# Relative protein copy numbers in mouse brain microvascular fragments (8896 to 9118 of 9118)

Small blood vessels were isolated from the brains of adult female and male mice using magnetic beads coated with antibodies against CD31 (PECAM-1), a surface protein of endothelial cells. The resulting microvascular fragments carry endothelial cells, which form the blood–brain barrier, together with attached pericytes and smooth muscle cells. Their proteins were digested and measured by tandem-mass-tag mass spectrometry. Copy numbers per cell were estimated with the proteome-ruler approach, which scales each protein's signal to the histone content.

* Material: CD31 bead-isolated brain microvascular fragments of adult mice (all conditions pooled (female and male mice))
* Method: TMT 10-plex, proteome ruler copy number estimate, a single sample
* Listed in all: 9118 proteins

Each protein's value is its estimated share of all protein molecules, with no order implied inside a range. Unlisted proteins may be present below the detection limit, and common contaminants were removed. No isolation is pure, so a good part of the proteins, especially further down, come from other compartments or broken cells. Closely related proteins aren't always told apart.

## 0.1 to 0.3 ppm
gene	protein_name	usual_location
9130023H24Rik	RIKEN cDNA 9130023H24 gene	
A2m	Alpha-2-macroglobulin-P	secreted
Aatk	apoptosis-associated tyrosine kinase	
Adamts1	A disintegrin and metalloproteinase with thrombospondin motifs 1	secreted and extracellular space
Adcy7	Adenylate cyclase type 7	membrane
Anks3	ankyrin repeat and sterile alpha motif domain containing 3	
Apba3	Amyloid-beta A4 precursor protein-binding family A member 3	cytoplasm and perinuclear region
App	amyloid beta (A4) precursor protein	
Armc5	Armadillo repeat-containing protein 5	nucleus and chromosome
Asap1	ArfGAP with SH3 domain, ankyrin repeat and PH domain1	
Astn2	Astrotactin-2	membrane and perikaryon
Atp8b1	Phospholipid-transporting ATPase IC	cell membrane and apical cell membrane
Bicd1	Protein bicaudal D homolog 1	Golgi
Brinp2	BMP/retinoic acid-inducible neural-specific protein 2	secreted
Brwd3	Bromodomain and WD repeat-containing protein 3	
Btbd1	BTB/POZ domain-containing protein 1	cytoplasm
Cacna1a	calcium channel, voltage-dependent, P/Q type, alpha 1A subunit	
Cacna1b	calcium channel, voltage-dependent, N type, alpha 1B subunit	
Capn3	calpain 3	
Ccnd2	G1/S-specific cyclin-D2	nucleus and cytoplasm
Cenpb	Major centromere autoantigen B	nucleus and chromosome
Cep104	Centrosomal protein of 104 kDa	cell projection and cilium
Chga	Chromogranin-A	cytoplasmic vesicle and secretory vesicle
Chml	choroideremia-like	
Clk4	Dual specificity protein kinase CLK4	nucleus
Cnnm1	Metal transporter CNNM1	cell membrane
Crb2	Protein crumbs homolog 2	apical cell membrane
Cry2	Cryptochrome-2	cytoplasm and nucleus
Cyp4f17	cytochrome P450, family 4, subfamily f, polypeptide 17	
D630003M21Rik	RIKEN cDNA D630003M21 gene	
D630045J12Rik	RIKEN cDNA D630045J12 gene	
Dchs1	Protocadherin-16	cell membrane
Dcn	Decorin	secreted and extracellular space
Dennd1b	DENN domain-containing protein 1B	cytoplasm and cytosol
Dhtkd1	2-oxoadipate dehydrogenase complex component E1	mitochondrion
Dnah10	dynein, axonemal, heavy chain 10	
Dnajc18	DnaJ homolog subfamily C member 18	endoplasmic reticulum
Edrf1	erythroid differentiation regulatory factor 1	
Ehbp1	EH domain binding protein 1	
Emilin1	EMILIN-1	secreted and extracellular space
Eml6	Echinoderm microtubule-associated protein-like 6	cytoplasm and cytoskeleton
Epas1	Endothelial PAS domain-containing protein 1	nucleus
Ephb3	Eph receptor B3	
Ets1	E26 avian leukemia oncogene 1, 5' domain	
F5	Coagulation factor V	secreted
Fbxo46	F-box only protein 46	
Fbxw17	F-box and WD-40 domain protein 17	
Fras1	Extracellular matrix organizing protein FRAS1	cell membrane
Garnl3	GTPase-activating Rap/Ran-GAP domain-like protein 3	
Glcci1	glucocorticoid induced transcript 1	
Gm43302	predicted gene 43302	
Golgb1	golgi autoantigen, golgin subfamily b, macrogolgin 1	
Gpr161	G protein-coupled receptor 161	
Gria1	Glutamate receptor 1	cell membrane and endoplasmic reticulum
Grik3	Glutamate receptor ionotropic, kainate 3	cell membrane and postsynaptic cell membrane
H2-Q10	H-2 class I histocompatibility antigen, Q10 alpha chain	membrane
Herpud1	homocysteine-inducible, endoplasmic reticulum stress-inducible, ubiquitin-like domain member 1	
Hk1	Hexokinase-1	mitochondrion and cytoplasm
Hkdc1	Hexokinase HKDC1	cytoplasm and mitochondrion
Hmcn1	Hemicentin-1	secreted and extracellular space
Hyal1	hyaluronoglucosaminidase 1	
Il17rc	interleukin 17 receptor C	
Iqsec3	IQ motif and SEC7 domain-containing protein 3	cytoplasm and postsynaptic density
Irs1	insulin receptor substrate 1	
Jakmip2	janus kinase and microtubule interacting protein 2	
Jkamp	JNK1/MAPK8-associated membrane protein	endoplasmic reticulum
Kif21b	kinesin family member 21B	
Lig4	DNA ligase 4	nucleus
Lingo2	Leucine-rich repeat and immunoglobulin-like domain-containing nogo receptor-interacting protein 2	membrane
Ltf	Lactotransferrin	secreted and cytoplasmic granule
Magee1	Melanoma-associated antigen E1	cytoplasm and perinuclear region
Maml2	mastermind like transcriptional coactivator 2	
Map3k1	mitogen-activated protein kinase kinase kinase 1	
Mapk8ip3	C-Jun-amino-terminal kinase-interacting protein 3	cytoplasm and Golgi
Mapkapk5	MAP kinase-activated protein kinase 5	cytoplasm and nucleus
Megf8	Multiple epidermal growth factor-like domains protein 8	membrane
Mphosph9	M-phase phosphoprotein 9	cytoplasm and cytoskeleton
Nasp	nuclear autoantigenic sperm protein (histone-binding)	
Ncapg2	Condensin-2 complex subunit G2	nucleus
Neu3	Sialidase-3	cell membrane and membrane
Nol4l	nucleolar protein 4-like	
Nphp3	nephronophthisis 3 (adolescent)	
Pcnx3	Pecanex-like protein 3	membrane
Picalm	phosphatidylinositol binding clathrin assembly protein	
Pik3r5	Phosphoinositide 3-kinase regulatory subunit 5	nucleus and cytoplasm
Pla2r1	Secretory phospholipase A2 receptor	cell membrane and secreted
Plekha8	Pleckstrin homology domain-containing family A member 8	Golgi and membrane
Pms1	PMS1 homolog 1, mismatch repair system component	
Polr3gl	DNA-directed RNA polymerase III subunit RPC7-like	nucleus
Postn	Periostin	Golgi and secreted
Prdm16	PR domain containing 16	
Prkg2	protein kinase, cGMP-dependent, type II	
Prob1	proline rich basic protein 1	
Ptpn13	protein tyrosine phosphatase, non-receptor type 13	
Radil	Ras-associating and dilute domain-containing protein	
Rapgef6	Rap guanine nucleotide exchange factor (GEF) 6	
Reln	Reelin	secreted and extracellular space
Rnf10	ring finger protein 10	
Rpgrip1l	Protein fantom	cytoplasm and cytoskeleton
Sdk1	Protein sidekick-1	cell membrane and synapse
Sec61a2	Protein transport protein Sec61 subunit alpha isoform 2	endoplasmic reticulum
Sh2b2	SH2B adaptor protein 2	
Sh3tc2	SH3 domain and tetratricopeptide repeats 2	
Shank2	SH3 and multiple ankyrin repeat domains protein 2	apical cell membrane and cytoplasm
Slc4a3	Anion exchange protein 3	cell membrane
Slc4a5	solute carrier family 4, sodium bicarbonate cotransporter, member 5	
Slc4a8	Electroneutral sodium bicarbonate exchanger 1	cell membrane and apical cell membrane
Slc8b1	solute carrier family 8 (sodium/lithium/calcium exchanger), member B1	
Slco1a5	solute carrier organic anion transporter family, member 1a5	
Slit2	slit guidance ligand 2	
Slit3	Slit homolog 3 protein	secreted
Smarca1	SWI/SNF-related matrix-associated actin-dependent regulator of chromatin subfamily A member 1	nucleus
Srp54c	signal recognition particle 54C	
St7	Suppressor of tumorigenicity 7 protein	membrane
Syncrip	synaptotagmin binding, cytoplasmic RNA interacting protein	
Synpo2l	synaptopodin 2-like	
Tasor2	Protein TASOR 2	
Tctn1	Tectonic-1	cytoplasm and cytoskeleton
Tenm4	Teneurin-4	cell membrane and cell projection
Tesk1	Dual specificity testis-specific protein kinase 1	cytoplasm and perinuclear region
Thbs4	Thrombospondin-4	endoplasmic reticulum and sarcoplasmic reticulum
Tjp1	tight junction protein 1	
Tlr4	Toll-like receptor 4	cell membrane and early endosome
Tmem132a	transmembrane protein 132A	
Tmem59l	Transmembrane protein 59-like	Golgi
Tnks1bp1	tankyrase 1 binding protein 1	
Top1mt	DNA topoisomerase I, mitochondrial	mitochondrion
Trpc6	transient receptor potential cation channel, subfamily C, member 6	
Ttll7	tubulin tyrosine ligase-like family, member 7	
Twnk	Twinkle mtDNA helicase	mitochondrion
Unc5c	unc-5 netrin receptor C	
Usp28	Ubiquitin carboxyl-terminal hydrolase 28	nucleus and nucleoplasm
Usp31	ubiquitin specific peptidase 31	
Wdr90	WD repeat domain 90	
Zbp1	Z-DNA binding protein 1	
Zfp292	Zinc finger protein 292	nucleus
Zfp646	Zinc finger protein 646	
Zfp974	zinc finger protein 974	
Zmiz2	Zinc finger MIZ domain-containing protein 2	nucleus
Znf521	Zinc finger protein 521	nucleus
Znf710	Zinc finger protein 710	nucleus
Zswim9	zinc finger SWIM-type containing 9	

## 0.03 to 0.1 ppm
symbol	protein_name	usual_location
Abtb3	Ankyrin repeat- and BTB/POZ domain-containing protein 3	membrane
Ak7	adenylate kinase 7	
Akap6	A kinase (PRKA) anchor protein 6	
Arfgef3	Brefeldin A-inhibited guanine nucleotide-exchange protein 3	cytoplasmic vesicle and secretory vesicle
Arhgef12	Rho guanine nucleotide exchange factor 12	cytoplasm and membrane
Armcx4	armadillo repeat containing, X-linked 4	
Ash1l	Histone-lysine N-methyltransferase ASH1L	nucleus and cell junction
AW551984	expressed sequence AW551984	
Bdp1	Transcription factor TFIIIB component B'' homolog	nucleus
Ccdc15	Coiled-coil domain-containing protein 15	cytoplasm and cytoskeleton
Celsr2	Cadherin EGF LAG seven-pass G-type receptor 2	cell membrane
Cep295	Centrosomal protein of 295 kDa	cytoplasm and cytoskeleton
Chd7	Chromodomain-helicase-DNA-binding protein 7	nucleus
Cnksr2	connector enhancer of kinase suppressor of Ras 2	
Cnot1	CCR4-NOT transcription complex, subunit 1	
Col1a2	Collagen alpha-2(I) chain	secreted and extracellular space
Crebrf	CREB3 regulatory factor	nucleus
Dapk2	Death-associated protein kinase 2	cytoplasm and cytoplasmic vesicle
Dsg2	Desmoglein-2	cell membrane and cell junction
Dzip3	DAZ interacting protein 3, zinc finger	
Eeig1	Early estrogen-induced gene 1 protein	nucleus and cytoplasm
Epha6	Eph receptor A6	
Fmn1	formin 1	
Frmpd4	FERM and PDZ domain-containing protein 4	cell projection and dendritic spine
Gria1	glutamate receptor, ionotropic, AMPA1 (alpha 1)	
Grm8	Metabotropic glutamate receptor 8	cell membrane
Gsn	gelsolin	
Hecw2	E3 ubiquitin-protein ligase HECW2	cytoplasm and cytoskeleton
Helq	helicase, POLQ-like	
Hivep1	human immunodeficiency virus type I enhancer binding protein 1	
Itsn1	intersectin 1 (SH3 domain protein 1A)	
Kcp	Kielin/chordin-like protein	secreted
Klhl12	Kelch-like protein 12	cytoplasmic vesicle and copii-coated vesicle
Klhl3	Kelch-like protein 3	cytoplasm and cytosol
Mbtd1	MBT domain-containing protein 1	nucleus and chromosome
Mlxipl	Carbohydrate-responsive element-binding protein	nucleus
Mmp28	matrix metallopeptidase 28 (epilysin)	
Mst1r	Macrophage-stimulating protein receptor	membrane
Myh6	Myosin-6	cytoplasm and myofibril
Nav2	neuron navigator 2	
Nav3	neuron navigator 3	
Nrxn2	neurexin II	
Pcdhb14	Protocadherin beta-14	cell membrane
Pcdhga3	protocadherin gamma subfamily A, 3	
Pcdhga6	protocadherin gamma subfamily A, 6	
Pde4dip	phosphodiesterase 4D interacting protein (myomegalin)	
Pde4dip	Myomegalin	cytoplasm and cytoskeleton
Plxna3	Plexin-A3	cell membrane
Ppp1r13l	RelA-associated inhibitor	cytoplasm and nucleus
Prim2	DNA primase large subunit	
Ptprt	Receptor-type tyrosine-protein phosphatase T	membrane
Rab11fip5	Rab11 family-interacting protein 5	cytoplasm and recycling endosome membrane
Rest	RE1-silencing transcription factor	nucleus and cytoplasm
Rusc1	AP-4 complex accessory subunit RUSC1	cytoplasm and nucleus
Scn8a	sodium channel, voltage-gated, type VIII, alpha	
Shank1	SH3 and multiple ankyrin repeat domains 1	
Slc43a2	Large neutral amino acids transporter small subunit 4	cell membrane and basolateral cell membrane
Sorbs1	sorbin and SH3 domain containing 1	
Srebf2	Sterol regulatory element-binding protein 2	endoplasmic reticulum and Golgi
Tcf12	Transcription factor 12	nucleus
Tenm3	teneurin transmembrane protein 3	
Top2a	DNA topoisomerase 2-alpha	cytoplasm and nucleus
Topors	E3 ubiquitin-protein ligase Topors	nucleus and pml body
Trappc14	Trafficking protein particle complex subunit 14	cytoplasm and cytoskeleton
Trip13	Pachytene checkpoint protein 2 homolog	
Usp42	Ubiquitin carboxyl-terminal hydrolase 42	
Uty	ubiquitously transcribed tetratricopeptide repeat containing, Y-linked	
Wdfy3	WD repeat and FYVE domain containing 3	
Zfp110	zinc finger protein 110	

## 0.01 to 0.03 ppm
symbol	protein
Frmpd3	FERM and PDZ domain containing 3
Myo1b	myosin IB
Pcdhgb5	protocadherin gamma subfamily B, 5
Ptch1	patched 1
Recql5	ATP-dependent DNA helicase Q5
Ripor2	RHO family interacting cell polarization regulator 2
Samd4a	Protein Smaug homolog 1
Tenm2	teneurin transmembrane protein 2
Thsd4	Thrombospondin type-1 domain-containing protein 4
Trpm6	Transient receptor potential cation channel subfamily M member 6
Tyro3	Tyrosine-protein kinase receptor TYRO3

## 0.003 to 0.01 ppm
symbol	protein	usual_location
Slco1a6	Solute carrier organic anion transporter family member 1A6	cell membrane